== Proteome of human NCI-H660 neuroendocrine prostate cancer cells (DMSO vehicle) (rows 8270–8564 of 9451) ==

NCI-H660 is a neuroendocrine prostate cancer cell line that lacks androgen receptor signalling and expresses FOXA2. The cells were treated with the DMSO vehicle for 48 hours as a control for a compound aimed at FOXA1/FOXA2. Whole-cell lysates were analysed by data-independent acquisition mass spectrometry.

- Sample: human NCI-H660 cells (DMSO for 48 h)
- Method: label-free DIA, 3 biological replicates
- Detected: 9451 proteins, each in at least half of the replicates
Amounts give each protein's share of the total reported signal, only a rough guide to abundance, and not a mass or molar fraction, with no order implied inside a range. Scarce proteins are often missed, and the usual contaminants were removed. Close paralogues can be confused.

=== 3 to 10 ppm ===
{"gene": "AGBL4", "accession": "Q5VU57"}
{"gene": "AHCYL2", "accession": "Q96HN2"}
{"gene": "AHI1", "accession": "Q8N157"}
{"gene": "AKR1B1", "accession": "P15121"}
{"gene": "AKR1C3", "accession": "P42330"}
{"gene": "ALKBH8", "accession": "Q96BT7"}
{"gene": "ANAPC11", "accession": "Q9NYG5"}
{"gene": "ANKRD22", "accession": "Q5VYY1"}
{"gene": "ANKRD39", "accession": "Q53RE8"}
{"gene": "ANKRD40", "accession": "Q6AI12"}
{"gene": "ANKRD46", "accession": "Q86W74"}
{"gene": "ARHGAP22", "accession": "Q7Z5H3"}
{"gene": "ARHGAP44", "accession": "Q17R89"}
{"gene": "ARHGEF17", "accession": "Q96PE2"}
{"gene": "ARHGEF38", "accession": "Q9NXL2"}
{"gene": "ARL4A", "accession": "P40617"}
{"gene": "ARMC7", "accession": "Q9H6L4"}
{"gene": "ARMC9", "accession": "Q7Z3E5"}
{"gene": "ARMCX1", "accession": "Q9P291"}
{"gene": "ARMCX5", "accession": "Q6P1M9"}
{"gene": "ASPHD2", "accession": "Q6ICH7"}
{"gene": "ASXL1", "accession": "Q8IXJ9"}
{"gene": "ATF6B", "accession": "Q99941"}
{"gene": "ATF7", "accession": "P17544"}
{"gene": "ATP6V1G2", "accession": "O95670"}
{"gene": "AUTS2", "accession": "Q8WXX7"}
{"gene": "AZI2", "accession": "Q9H6S1"}
{"gene": "B3GALNT2", "accession": "Q8NCR0"}
{"gene": "BCL10", "accession": "O95999"}
{"gene": "BFAR", "accession": "Q9NZS9"}
{"gene": "BGN", "accession": "P21810"}
{"gene": "BMPR2", "accession": "Q13873"}
{"gene": "BOK", "accession": "Q9UMX3"}
{"gene": "C15orf39", "accession": "Q6ZRI6"}
{"gene": "C16orf89", "accession": "Q6UX73"}
{"gene": "C19orf47", "accession": "Q8N9M1"}
{"gene": "C1RL", "accession": "Q9NZP8"}
{"gene": "C5orf34", "accession": "Q96MH7"}
{"gene": "CALHM2", "accession": "Q9HA72"}
{"gene": "CCDC126", "accession": "Q96EE4"}
{"gene": "CCDC15", "accession": "Q0P6D6"}
{"gene": "CCNE1", "accession": "P24864"}
{"gene": "CCNT2", "accession": "O60583"}
{"gene": "CCSER1", "accession": "Q9C0I3"}
{"gene": "CD82", "accession": "P27701"}
{"gene": "CDKN1A", "accession": "P38936"}
{"gene": "CENPQ", "accession": "Q7L2Z9"}
{"gene": "CERS5", "accession": "Q8N5B7"}
{"gene": "CETN3", "accession": "O15182"}
{"gene": "CFB", "accession": "P00751"}
{"gene": "CHCHD7", "accession": "Q9BUK0"}
{"gene": "CIAO2B", "accession": "Q9Y3D0"}
{"gene": "CIC", "accession": "Q96RK0"}
{"gene": "CIR1", "accession": "Q86X95"}
{"gene": "CLCN2", "accession": "P51788"}
{"gene": "CLUAP1", "accession": "Q96AJ1"}
{"gene": "CNTRL", "accession": "Q7Z7A1"}
{"gene": "COL12A1", "accession": "Q99715"}
{"gene": "COPRS", "accession": "Q9NQ92"}
{"gene": "COX16", "accession": "Q9P0S2"}
{"gene": "CPLANE1", "accession": "Q9H799"}
{"gene": "CRACD", "accession": "Q6ZU35"}
{"gene": "CRAMP1", "accession": "Q96RY5"}
{"gene": "CRCP", "accession": "O75575"}
{"gene": "CREBRF", "accession": "Q8IUR6"}
{"gene": "CRTC3", "accession": "Q6UUV7"}
{"gene": "CTDSP1", "accession": "Q9GZU7"}
{"gene": "CTDSPL", "accession": "O15194"}
{"gene": "DAP", "accession": "P51397"}
{"gene": "DAPK3", "accession": "O43293"}
{"gene": "DCAF12", "accession": "Q5T6F0"}
{"gene": "DEAF1", "accession": "O75398"}
{"gene": "DENND5A", "accession": "Q6IQ26"}
{"gene": "DEPDC1", "accession": "Q5TB30"}
{"gene": "DET1", "accession": "Q7L5Y6"}
{"gene": "DGKQ", "accession": "P52824"}
{"gene": "DHDDS", "accession": "Q86SQ9"}
{"gene": "DMTN", "accession": "Q08495"}
{"gene": "DNAAF3", "accession": "Q8N9W5"}
{"gene": "DNAJA4", "accession": "Q8WW22"}
{"gene": "DTD2", "accession": "Q96FN9"}
{"gene": "DYNC2LI1", "accession": "Q8TCX1"}
{"gene": "DYRK2", "accession": "Q92630"}
{"gene": "E2F2", "accession": "Q14209"}
{"gene": "EDEM2", "accession": "Q9BV94"}
{"gene": "EEF1AKMT1", "accession": "Q8WVE0"}
{"gene": "EFCAB5", "accession": "A4FU69"}
{"gene": "EHD3", "accession": "Q9NZN3"}
{"gene": "ENKD1", "accession": "Q9H0I2"}
{"gene": "ERF", "accession": "P50548"}
{"gene": "EVI5", "accession": "O60447"}
{"gene": "F7", "accession": "P08709"}
{"gene": "FAAP100", "accession": "Q0VG06"}
{"gene": "FAM135A", "accession": "Q9P2D6"}
{"gene": "FAM50B", "accession": "Q9Y247"}
{"gene": "FANCF", "accession": "Q9NPI8"}
{"gene": "FBLN5", "accession": "Q9UBX5"}
{"gene": "FBXO11", "accession": "Q86XK2"}
{"gene": "FBXW4", "accession": "P57775"}
{"gene": "FBXW5", "accession": "Q969U6"}
{"gene": "FCHSD2", "accession": "O94868"}
{"gene": "FRY", "accession": "Q5TBA9"}
{"gene": "FZD5", "accession": "Q13467"}
{"gene": "GADD45B", "accession": "O75293"}
{"gene": "GALNT14", "accession": "Q96FL9"}
{"gene": "GALNT6", "accession": "Q8NCL4"}
{"gene": "GAS2L1", "accession": "Q99501"}
{"gene": "GBP2", "accession": "P32456"}
{"gene": "GCAT", "accession": "O75600"}
{"gene": "GDPD5", "accession": "Q8WTR4"}
{"gene": "GGA3", "accession": "Q9NZ52"}
{"gene": "GLRX2", "accession": "Q9NS18"}
{"gene": "GNG2", "accession": "P59768"}
{"gene": "GOLGA1", "accession": "Q92805"}
{"gene": "GPRASP2", "accession": "Q96D09"}
{"gene": "GRM4", "accession": "Q14833"}
{"gene": "GTF2H5", "accession": "Q6ZYL4"}
{"gene": "HDDC2", "accession": "Q7Z4H3"}
{"gene": "HMCN2", "accession": "Q8NDA2"}
{"gene": "HMG20B", "accession": "Q9P0W2"}
{"gene": "HPS1", "accession": "Q92902"}
{"gene": "HYLS1", "accession": "Q96M11"}
{"gene": "IFIT2", "accession": "P09913"}
{"gene": "IL13RA1", "accession": "P78552"}
{"gene": "IMMP1L", "accession": "Q96LU5"}
{"gene": "INTS6L", "accession": "Q5JSJ4"}
{"gene": "INTU", "accession": "Q9ULD6"}
{"gene": "IPMK", "accession": "Q8NFU5"}
{"gene": "KAZN", "accession": "Q674X7"}
{"gene": "KCNK1", "accession": "O00180"}
{"gene": "KCTD1", "accession": "A0A2U3U043"}
{"gene": "KIAA1586", "accession": "Q9HCI6"}
{"gene": "KPNA5", "accession": "O15131"}
{"gene": "LENG9", "accession": "Q96B70"}
{"gene": "LETM2", "accession": "Q2VYF4"}
{"gene": "LHFPL2", "accession": "Q6ZUX7"}
{"gene": "LRP5", "accession": "O75197"}
{"gene": "LRRC3", "accession": "Q9BY71"}
{"gene": "LSM10", "accession": "Q969L4"}
{"gene": "LTO1", "accession": "Q8WV07"}
{"gene": "LYRM1", "accession": "O43325"}
{"gene": "MACROD2", "accession": "A1Z1Q3"}
{"gene": "MAGEA6", "accession": "P43360"}
{"gene": "MAP2K6", "accession": "P52564"}
{"gene": "MAP3K1", "accession": "Q13233"}
{"gene": "MAPK8IP2", "accession": "Q13387"}
{"gene": "MAPK8IP3", "accession": "Q9UPT6"}
{"gene": "MARCHF7", "accession": "Q9H992"}
{"gene": "MARVELD2", "accession": "Q8N4S9"}
{"gene": "MB21D2", "accession": "Q8IYB1"}
{"gene": "MEGF8", "accession": "Q7Z7M0"}
{"gene": "METTL25B", "accession": "Q96FB5"}
{"gene": "METTL2B", "accession": "Q6P1Q9"}
{"gene": "MFSD6", "accession": "Q6ZSS7"}
{"gene": "MFSD9", "accession": "Q8NBP5"}
{"gene": "MLPH", "accession": "Q9BV36"}
{"gene": "MPP3", "accession": "Q13368"}
{"gene": "MSI1", "accession": "O43347"}
{"gene": "MTRR", "accession": "Q9UBK8"}
{"gene": "MTUS1", "accession": "Q9ULD2"}
{"gene": "NBEAL2", "accession": "Q6ZNJ1"}
{"gene": "NDUFB2", "accession": "O95178"}
{"gene": "NEB", "accession": "P20929"}
{"gene": "NEIL1", "accession": "Q96FI4"}
{"gene": "NFE2L1", "accession": "Q14494"}
{"gene": "NFKBIB", "accession": "Q15653"}
{"gene": "NGEF", "accession": "Q8N5V2"}
{"gene": "NHEJ1", "accession": "Q9H9Q4"}
{"gene": "NIPA1", "accession": "Q7RTP0"}
{"gene": "NRXN3", "accession": "Q9Y4C0"}
{"gene": "NUDT4", "accession": "Q9NZJ9"}
{"gene": "ONECUT3", "accession": "O60422"}
{"gene": "PARD3B", "accession": "Q8TEW8"}
{"gene": "PARD6A", "accession": "Q9NPB6"}
{"gene": "PAWR", "accession": "Q96IZ0"}
{"gene": "PAX5", "accession": "Q02548"}
{"gene": "PDSS1", "accession": "Q5T2R2"}
{"gene": "PEX13", "accession": "Q92968"}
{"gene": "PHLDB2", "accession": "Q86SQ0"}
{"gene": "PHYHD1", "accession": "Q5SRE7"}
{"gene": "PIGB", "accession": "Q92521"}
{"gene": "PKLR", "accession": "P30613"}
{"gene": "PLCG2", "accession": "P16885"}
{"gene": "PLSCR3", "accession": "Q9NRY6"}
{"gene": "PLXDC2", "accession": "Q6UX71"}
{"gene": "POTEI", "accession": "P0CG38"}
{"gene": "PPL", "accession": "O60437"}
{"gene": "PPP1R12C", "accession": "Q9BZL4"}
{"gene": "PPP1R15A", "accession": "O75807"}
{"gene": "PPP1R15B", "accession": "Q5SWA1"}
{"gene": "PPP1R26", "accession": "Q5T8A7"}
{"gene": "PPP1R3C", "accession": "Q9UQK1"}
{"gene": "PRELID1", "accession": "Q9Y255"}
{"gene": "PRELID3A", "accession": "Q96N28"}
{"gene": "PRMT2", "accession": "P55345"}
{"gene": "PROM2", "accession": "Q8N271"}
{"gene": "PROS1", "accession": "P07225"}
{"gene": "PYCARD", "accession": "Q9ULZ3"}
{"gene": "R3HCC1L", "accession": "Q7Z5L2"}
{"gene": "RAB31", "accession": "Q13636"}
{"gene": "RNF10", "accession": "Q8N5U6"}
{"gene": "RNF128", "accession": "Q8TEB7"}
{"gene": "RNF19A", "accession": "Q9NV58"}
{"gene": "RNF5", "accession": "Q99942"}
{"gene": "RRAS", "accession": "P10301"}
{"gene": "RWDD2B", "accession": "P57060"}
{"gene": "RYBP", "accession": "Q8N488"}
{"gene": "S1PR2", "accession": "O95136"}
{"gene": "SBNO2", "accession": "Q9Y2G9"}
{"gene": "SCAMP5", "accession": "Q8TAC9"}
{"gene": "SCRT1", "accession": "Q9BWW7"}
{"gene": "SDE2", "accession": "Q6IQ49"}
{"gene": "SEL1L3", "accession": "Q68CR1"}
{"gene": "SFR1", "accession": "Q86XK3"}
{"gene": "SH3BP2", "accession": "P78314"}
{"gene": "SHFL", "accession": "Q9NUL5"}
{"gene": "SKA2", "accession": "Q8WVK7"}
{"gene": "SKAP2", "accession": "O75563"}
{"gene": "SLC25A45", "accession": "Q8N413"}
{"gene": "SLC25A48", "accession": "Q6ZT89"}
{"gene": "SLC39A11", "accession": "Q8N1S5"}
{"gene": "SLC9A6", "accession": "Q92581"}
{"gene": "SMAP", "accession": "O00193"}
{"gene": "SNAP23", "accession": "O00161"}
{"gene": "SP4", "accession": "Q02446"}
{"gene": "SPACA9", "accession": "Q96E40"}
{"gene": "SREBF2", "accession": "Q12772"}
{"gene": "SS18L1", "accession": "O75177"}
{"gene": "SS18L2", "accession": "Q9UHA2"}
{"gene": "SSH2", "accession": "Q76I76"}
{"gene": "STARD4", "accession": "Q96DR4"}
{"gene": "STARD5", "accession": "Q9NSY2"}
{"gene": "STK33", "accession": "Q9BYT3"}
{"gene": "STN1", "accession": "Q9H668"}
{"gene": "STOML1", "accession": "Q9UBI4"}
{"gene": "SYNE4", "accession": "Q8N205"}
{"gene": "SZRD1", "accession": "Q7Z422"}
{"gene": "TANGO2", "accession": "Q6ICL3"}
{"gene": "TBRG1", "accession": "Q3YBR2"}
{"gene": "TEN1", "accession": "Q86WV5"}
{"gene": "TET3", "accession": "O43151"}
{"gene": "TGOLN2", "accession": "O43493"}
{"gene": "THUMPD2", "accession": "Q9BTF0"}
{"gene": "TLCD3A", "accession": "Q8TBR7"}
{"gene": "TMCC1", "accession": "O94876"}
{"gene": "TMEM120B", "accession": "A0PK00"}
{"gene": "TMEM9", "accession": "Q9P0T7"}
{"gene": "TMTC2", "accession": "Q8N394"}
{"gene": "TNKS", "accession": "O95271"}
{"gene": "TNS2", "accession": "Q63HR2"}
{"gene": "TOPORS", "accession": "Q9NS56"}
{"gene": "TOX3", "accession": "O15405"}
{"gene": "TRANK1", "accession": "O15050"}
{"gene": "TRIM62", "accession": "Q9BVG3"}
{"gene": "TRPS1", "accession": "Q9UHF7"}
{"gene": "TWSG1", "accession": "Q9GZX9"}
{"gene": "UACA", "accession": "Q9BZF9"}
{"gene": "ULBP3", "accession": "Q9BZM4"}
{"gene": "UROC1", "accession": "Q96N76"}
{"gene": "USP53", "accession": "Q70EK8"}
{"gene": "VEGFB", "accession": "P49765"}
{"gene": "VGLL4", "accession": "Q14135"}
{"gene": "VHL", "accession": "P40337"}
{"gene": "WDR5B", "accession": "Q86VZ2"}
{"gene": "WNT4", "accession": "P56705"}
{"gene": "XKR7", "accession": "Q5GH72"}
{"gene": "YAE1", "accession": "Q9NRH1"}
{"gene": "YJU2B", "accession": "P13994"}
{"gene": "YOD1", "accession": "Q5VVQ6"}
{"gene": "ZBTB24", "accession": "O43167"}
{"gene": "ZBTB3", "accession": "Q9H5J0"}
{"gene": "ZGRF1", "accession": "Q86YA3"}
{"gene": "ZHX3", "accession": "Q9H4I2"}
{"gene": "ZNF136", "accession": "P52737"}
{"gene": "ZNF16", "accession": "P17020"}
{"gene": "ZNF251", "accession": "Q9BRH9"}
{"gene": "ZNF254", "accession": "O75437"}
{"gene": "ZNF277", "accession": "Q9NRM2"}
{"gene": "ZNF35", "accession": "P13682"}
{"gene": "ZNF397", "accession": "Q8NF99"}
{"gene": "ZNF511", "accession": "Q8NB15"}
{"gene": "ZNF548", "accession": "Q8NEK5"}
{"gene": "ZNF551", "accession": "Q7Z340"}
{"gene": "ZNF552", "accession": "Q9H707"}
{"gene": "ZNF583", "accession": "Q96ND8"}
{"gene": "ZNF606", "accession": "Q8WXB4"}
{"gene": "ZNF616", "accession": "Q08AN1"}
{"gene": "ZNF688", "accession": "P0C7X2"}
{"gene": "ZNF71", "accession": "Q9NQZ8"}
{"gene": "ZNF77", "accession": "Q15935"}
{"gene": "ZNF780A", "accession": "O75290"}
{"gene": "ZNF81", "accession": "P51508"}
{"gene": "ZNF829", "accession": "Q3KNS6"}
{"gene": "ZNF841", "accession": "Q6ZN19"}
{"gene": "ZZZ3", "accession": "Q8IYH5"}